# ICA1L (Islet cell autoantigen 1-like protein), Homo sapiens

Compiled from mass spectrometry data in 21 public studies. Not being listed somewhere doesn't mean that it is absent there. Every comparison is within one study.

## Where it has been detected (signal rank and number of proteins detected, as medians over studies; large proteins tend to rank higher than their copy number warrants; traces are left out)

iPSC-derived cortical neurons | no. 1500 of 4600 (1 study)
prefrontal cortex | no. 3500 of 8500 (1 study)
CA1 region of hippocampus | no. 3100 of 5300 (1 study)
temporal cortex | no. 2900 of 4800 (2 studies, 2500 to 3300)
heart left ventricle | no. 3300 of 5500 (1 study)
hippocampus | no. 3400 of 5300 (1 study)
white matter | no. 4000 of 6900 (1 study)
iPSC-derived neural cells | no. 5000 of 8300 (1 study)
HEK293 cells | no. 5200 of 8400 (2 studies, 3800 to 6700)
foreskin fibroblasts | no. 5500 of 9000 (1 study)
HCT116 cells | no. 6600 of 11000 (1 study)

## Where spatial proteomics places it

cytosol | NCI-H2009 cells, HEK293 cells
cytosol, including cytoskeleton | NCI-H322 cells

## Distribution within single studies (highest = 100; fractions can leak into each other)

NALM-16 cells 100, A3 cells 64, CCRF-SB cells 51, REH cells 45, down to MHH-CALL-3 cells 8

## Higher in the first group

10-week cortical organoids differentiated from human induced pluripotent stem cells vs human induced pluripotent stem cells (UCLiOO017-A-1 line); cortical organoids (IDMA medium) vs undifferentiated iPSCs: quantified only in IDMA organoid (n=3)
10-week cortical organoids differentiated from human induced pluripotent stem cells vs human induced pluripotent stem cells (UCLiOO017-A-1 line); cortical organoids (BrainPhys medium) vs undifferentiated iPSCs: quantified only in BrainPhys organoid (n=3)
human HEK293 cells; ATP5F1B knockout vs wild type: quantified only in ATP5F1B KO (n=3)
human KOLF2.1J iPSCs differentiated into neurons in culture; day 10 of neuronal differentiation vs undifferentiated iPSCs: quantified only in day 10 (n=5)
human KOLF2.1J iPSCs differentiated into neurons in culture; day 14 of neuronal differentiation vs undifferentiated iPSCs: quantified only in day 14 (n=5)
human KOLF2.1J iPSCs differentiated into neurons in culture; day 21 of neuronal differentiation vs undifferentiated iPSCs: quantified only in day 21 (n=5)
human KOLF2.1J iPSCs differentiated into neurons in culture; day 28 of neuronal differentiation vs undifferentiated iPSCs: quantified only in day 28 (n=5)
early-stage non-small cell lung cancer tumours; large cell neuroendocrine carcinoma vs adenocarcinoma: 1.7× (n=10)

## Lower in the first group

embryoid bodies differentiated from human HS980 embryonic stem cells vs human HS980 embryonic stem cells; embryoid body differentiation vs undifferentiated stem cells: 1.3× (n=3)
human PaTu-8988T pancreatic cancer cells; 5 uM brequinar (24 h) vs DMSO: 1.3× (n=3)

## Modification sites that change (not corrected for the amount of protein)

S293 phosphorylation (Q8NDH6): human pluripotent stem cells differentiating into cerebral organoids; 4 days vs 0 min of differentiation: 1.3× higher (n=4)
S293 phosphorylation (Q8NDH6): human pluripotent stem cells differentiating into cerebral organoids; 8 days vs 0 min of differentiation: 1.5× higher (n=4)